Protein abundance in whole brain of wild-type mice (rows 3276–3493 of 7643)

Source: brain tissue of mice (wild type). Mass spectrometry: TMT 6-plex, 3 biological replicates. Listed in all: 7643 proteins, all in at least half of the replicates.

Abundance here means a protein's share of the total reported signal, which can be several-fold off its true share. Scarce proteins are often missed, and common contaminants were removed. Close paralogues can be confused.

Rank	Gene	Protein	Share (ppm)
3276	Akap8	A kinase (PRKA) anchor protein 8	54
3277	Ssr1	Translocon-associated protein alpha, muscle specific isoform	54
3278	Mrps5	Small ribosomal subunit protein uS5m	54
3279	Vps25	Vacuolar protein-sorting-associated protein 25	54
3280	Fam114a2	Protein FAM114A2	54
3281	Rgs8	Regulator of G-protein signaling 8	54
3282	Grm4	Glutamate receptor, metabotropic 4	54
3283	Mmab	Corrinoid adenosyltransferase MMAB	54
3284	Ptbp1	Polypyrimidine tract binding protein 1	54
3285	Mios	GATOR2 complex protein MIOS	54
3286	Mrpl49	Large ribosomal subunit protein mL49	54
3287	Pafah1b2	Platelet-activating factor acetylhydrolase IB subunit alpha2	54
3288	Entpd2	Putative uncharacterized protein	54
3289	Cbl	E3 ubiquitin-protein ligase CBL	54
3290	Sec11c	Signal peptidase complex catalytic subunit SEC11C	54
3291	Pam16	Mitochondrial import inner membrane translocase subunit TIM16	54
3292	Acsl5	Putative uncharacterized protein	54
3293	Gm6104		54
3294	Ppm1l	Protein phosphatase 1L	54
3295	Tbc1d17	Putative uncharacterized protein	53
3296	Adnp	Activity-dependent neuroprotector homeobox protein	53
3297	Psmd9	Putative uncharacterized protein	53
3298	Lmtk2	Serine/threonine-protein kinase LMTK2	53
3299	Dazap1	DAZ associated protein 1, isoform CRA_b	53
3300	Ptpmt1	Putative uncharacterized protein	53
3301	Zyx	Putative uncharacterized protein	53
3302	Iqcb1	IQ calmodulin-binding motif-containing protein 1	53
3303	Mtif2	Translation initiation factor IF-2, mitochondrial	53
3304	Hook1	Protein Hook homolog 1	53
3305	Slc24a4	Sodium/potassium/calcium exchanger 4	53
3306	Pigs	Putative uncharacterized protein	53
3307	Plg	Plasminogen	53
3308	Ttpal	Alpha-tocopherol transfer protein-like	53
3309	Pcdh17	Protein Pcdh17	53
3310	Tspan7	Tetraspanin-7	53
3311	Snx19	Sorting nexin-19	53
3312	Wdr45b	WD repeat domain phosphoinositide-interacting protein 3	53
3313	Stxbp6	Syntaxin-binding protein 6	53
3314	Gab1	GRB2-associated-binding protein 1	53
3315	Nup54	Nuclear pore complex protein Nup54	53
3316	Rpl22	Large ribosomal subunit protein eL22	53
3317	Capg	Putative uncharacterized protein	53
3318	Zadh2	Zinc binding alcohol dehydrogenase, domain containing 2	53
3319	Pla2g6	85/88 kDa calcium-independent phospholipase A2	53
3320	Mindy2	Ubiquitin carboxyl-terminal hydrolase MINDY-2	53
3321	Fxyd7	Fxyd7 protein	53
3322	Gtf2f2	General transcription factor IIF subunit 2	53
3323	Mtus2	Microtubule-associated tumor suppressor candidate 2 homolog	53
3324	Praf2	PRA1 family protein 2	53
3325	Tcf25	Ribosome quality control complex subunit TCF25	53
3326	Tsr2	Pre-rRNA-processing protein TSR2 homolog	53
3327	Yars2	Tyrosine--tRNA ligase, mitochondrial	53
3328	Wipi2	WD repeat domain phosphoinositide-interacting protein 2	53
3329	Clic1	Chloride intracellular channel protein 1	53
3330	Mlycd	Malonyl-CoA decarboxylase, mitochondrial	53
3331	Stk25	Putative uncharacterized protein	53
3332	Os9	Protein OS-9	53
3333	Dcakd	Dephospho-CoA kinase domain-containing protein	53
3334	Rab4a	Ras-related protein Rab-4A	53
3335	Champ1	Chromosome alignment-maintaining phosphoprotein 1	53
3336	Sorcs3	VPS10 domain-containing receptor SorCS3	53
3337	Nqo2	Putative uncharacterized protein	53
3338	Rap2a	Ras-related protein Rap-2a	52
3339	Aarsd1	Alanyl-tRNA editing protein Aarsd1	52
3340	Arhgef6	Rho guanine nucleotide exchange factor 6	52
3341	Mrpl22	Large ribosomal subunit protein uL22m	52
3342	Rpl22l1	Ribosomal protein eL22-like 1	52
3343	Luc7l	Putative RNA-binding protein Luc7-like 1	52
3344	Dars2	Aspartate--tRNA ligase, mitochondrial	52
3345	Rbmxl1	RNA binding motif protein, X-linked-like-1	52
3346	Cnot2	Putative uncharacterized protein	52
3347	Rab27b	RAB27b, member RAS oncogene family, isoform CRA_a	52
3348	Phip	PH-interacting protein	52
3349	Retreg2	Reticulophagy regulator 2	52
3350	Celf1	CUGBP Elav-like family member 1	52
3351	PTEN	Mitochondrial PTENalpha	52
3352	Rasgrp2	RAS guanyl-releasing protein 2	52
3353	Ppp1cb	Serine/threonine-protein phosphatase PP1-beta catalytic subunit	52
3354	Rab22a	Ras-related protein Rab-22A	52
3355	Mrpl39	Large ribosomal subunit protein mL39	52
3356	Uvrag	Putative uncharacterized protein	52
3357	Fam91a1	Protein FAM91A1	52
3358	Tmem63b	Mechanosensitive cation channel TMEM63B	52
3359	Gabarapl1	Gamma-aminobutyric acid receptor-associated protein-like 1	52
3360	Insr	Tyrosine-protein kinase receptor	52
3361	Dtymk	Thymidylate kinase	52
3362	Slc39a6	Zinc transporter ZIP6	52
3363	Thyn1	Thymocyte nuclear protein 1	52
3364	Poldip3	MKIAA1649 protein	52
3365	Chtop	Chromatin target of PRMT1 protein	52
3366	Shfl	Shiftless antiviral inhibitor of ribosomal frameshifting protein homolog	51
3367	Scn8a	Sodium channel protein	51
3368	5031439G07Rik	Protein 5031439G07Rik	51
3369	Panx2	Pannexin-2	51
3370	Unc80	Protein unc-80 homolog	51
3371	Tma7	Translation machinery-associated protein 7	51
3372	Pakap	PALM2-AKAP2 fusion protein	51
3373	Uck1	Uridine-cytidine kinase	51
3374	Pgrmc2	Membrane-associated progesterone receptor component 2	51
3375	G3bp1	MKIAA4115 protein	51
3376	Pak7	non-specific serine/threonine protein kinase	51
3377	Mfap1	Microfibrillar-associated protein 1	51
3378	Eif2b2	Translation initiation factor eIF2B subunit beta	51
3379	Ppat	Amidophosphoribosyltransferase	51
3380	Stk4	Serine/threonine-protein kinase 4	51
3381	Prxl2b	Prostamide/prostaglandin F synthase	51
3382	Syt6	Synaptotagmin-6	51
3383	Rbm17	Splicing factor 45	51
3384	Slc6a3	Transporter	51
3385	Rbbp6	E3 ubiquitin-protein ligase RBBP6	51
3386	Bcas2	Pre-mRNA-splicing factor SPF27	51
3387	Vldlr	Very low-density lipoprotein receptor	51
3388	Dopey1	Protein dopey-1	51
3389	Slc8a3	Protein Slc8a3	51
3390	Bles03	UPF0696 protein C11orf68 homolog	51
3391	Tbc1d10a	TBC1 domain family member 10A	51
3392	Ube2d3	Ubiquitin-conjugating enzyme E2 D3	51
3393	Epg5	Ectopic P granules protein 5 homolog	51
3394	Cdc73	Parafibromin	51
3395	Lysmd2	LysM and putative peptidoglycan-binding domain-containing protein 2	51
3396	Gys1	Glycogen [starch] synthase, muscle	51
3397	Ndufaf7	Protein arginine methyltransferase NDUFAF7, mitochondrial	51
3398	Sdc3	Syndecan-3	51
3399	Stag2	Cohesin subunit SA-2	51
3400	Uap1l1	Putative uncharacterized protein	51
3401	Tbl2	Putative uncharacterized protein	50
3402	Cntn6	Contactin-6	50
3403	Gm16286	MCG141091, isoform CRA_a	50
3404	Mrps7	Small ribosomal subunit protein uS7m	50
3405	Amt	Aminomethyltransferase	50
3406	Pik3c2a	Phosphatidylinositol 4-phosphate 3-kinase C2 domain-containing subunit alpha	50
3407	Srsf10	Putative uncharacterized protein	50
3408	Ptp4a1	protein-tyrosine-phosphatase	50
3409	Smpd1	Sphingomyelin phosphodiesterase	50
3410	Clec2l	C-type lectin domain family 2 member L	50
3411	F3	Tissue factor	50
3412	Kiaa0319l	Dyslexia-associated protein KIAA0319-like protein	50
3413	Cstf3	Cleavage stimulation factor subunit 3	50
3414	Ppp1r8	Nuclear inhibitor of protein phosphatase 1	50
3415	Tusc3	Dolichyl-diphosphooligosaccharide--protein glycosyltransferase subunit TUSC3	50
3416	Elavl3	ELAV-like protein 3	50
3417	Adcy1	Adenylate cyclase type 1	50
3418	Cdk11b	Cyclin-dependent kinase 11B	50
3419	Emc7	RIKEN cDNA 2900064A13, isoform CRA_b	50
3420	Dos	Protein Dos	50
3421	9630033F20Rik	9630033F20Rik protein	50
3422	Tgoln1	Tgoln1 protein	50
3423	Ttyh3	Protein tweety homolog 3	50
3424	Arl1	ADP-ribosylation factor-like protein 1	50
3425	Msh2	DNA mismatch repair protein Msh2	50
3426	Dusp15	Dual specificity protein phosphatase 15	50
3427	Cpne7	Copine-7	50
3428	Elfn1	Protein ELFN1	50
3429	Col6a1	Collagen alpha-1(VI) chain	50
3430	Paox	Peroxisomal N1-acetyl-spermine/spermidine	50
3431	Apod	Apolipoprotein D	50
3432	Ralb	Putative uncharacterized protein	50
3433	Rabgap1l	Rab GTPase-activating protein 1-like	50
3434	Ctsa	Carboxypeptidase	50
3435	Fam177a1	Protein FAM177A1	50
3436	Lims1	LIM and senescent cell antigen-like-containing domain protein 1	50
3437	Osbp2	Oxysterol-binding protein 2	50
3438	Dnajc10	DnaJ homolog subfamily C member 10	49
3439	Dad1	Dolichyl-diphosphooligosaccharide--protein glycosyltransferase subunit DAD1	49
3440	Pigt	Putative uncharacterized protein	49
3441	BC068157	Protein BC068157	49
3442	Ppfia1	Liprin-alpha 1	49
3443	Golph3	Golgi phosphoprotein 3	49
3444	Pcnp	PEST proteolytic signal-containing nuclear protein	49
3445	Smarcb1	Integrase interactor 1	49
3446	Pcbp3	Poly(rC)-binding protein 3	49
3447	Eif5a2	Eukaryotic translation initiation factor 5A-2	49
3448	Ptprf	Receptor-type tyrosine-protein phosphatase F	49
3449	Gucy1a1	Guanylate cyclase soluble subunit alpha-1	49
3450	Sfxn4	Sideroflexin-4	49
3451	Ptpre	Receptor-type tyrosine-protein phosphatase	49
3452	Coq5	2-methoxy-6-polyprenyl-1,4-benzoquinol methylase, mitochondrial	49
3453	Phkg1	Phosphorylase b kinase gamma catalytic chain, skeletal muscle/heart isoform	49
3454	Myof	Myof protein	49
3455	Safb2	Scaffold attachment factor B2	49
3456	Ndufaf5	Arginine-hydroxylase NDUFAF5, mitochondrial	49
3457	Kdsr	3-ketodihydrosphingosine reductase	49
3458	Gnpda1	Glucosamine-6-phosphate deaminase 1	49
3459	Plekhb1	Pleckstrin homology domain-containing family B member 1	49
3460	Rtn4ip1	NAD(P)H oxidoreductase RTN4IP1, mitochondrial	49
3461	Serpinb1b	Leukocyte elastase inhibitor B	49
3462	Jph1	Junctophilin-1	49
3463	Arl6	ADP-ribosylation factor-like protein 6	49
3464	Paf1	RNA polymerase II-associated factor 1 homolog	49
3465	Zkscan16	Protein Zkscan16	49
3466	Rbm15	RNA-binding protein 15	49
3467	Syne2	Nesprin-2	49
3468	Sh3pxd2a	SH3 and PX domain-containing protein 2A	49
3469	Mief1	Smith-Magenis syndrome chromosome region, candidate 7-like (Human)	49
3470	Nup160	Nuclear pore complex protein Nup160	49
3471	Gjb6	Gap junction protein	49
3472	Snrnp40	U5 small nuclear ribonucleoprotein 40 kDa protein	49
3473	Thoc1	THO complex subunit 1	49
3474	Gm5124	EG331392 protein	49
3475	Olfm2	Noelin-2	49
3476	Ptges3	Prostaglandin E synthase 3	49
3477	Ncbp1	Nuclear cap-binding protein subunit 1	48
3478	Nlrx1	NLR family member X1	48
3479	Dnajc9	DnaJ homolog subfamily C member 9	48
3480	Arpp19	cAMP-regulated phosphoprotein 19	48
3481	Kcnab3	Putative uncharacterized protein	48
3482	Htra1	Serine protease HTRA1	48
3483	Smap	Small acidic protein	48
3484	Cnnm2	Metal transporter CNNM2	48
3485	Apoa4	Apolipoprotein A-IV	48
3486	Selo	Selenoprotein O	48
3487	Pard3	Par-3 (Partitioning defective 3) homolog (C. elegans)	48
3488	Stim2	Stim2 protein	48
3489	Mif	Macrophage migration inhibitory factor	48
3490	Slc39a12	Zinc transporter ZIP12	48
3491	Thoc3	THO complex subunit 3	48
3492	Gfpt1	Glutamine--fructose-6-phosphate aminotransferase [isomerizing] 1	48
3493	Ca14	Carbonic anhydrase 14	48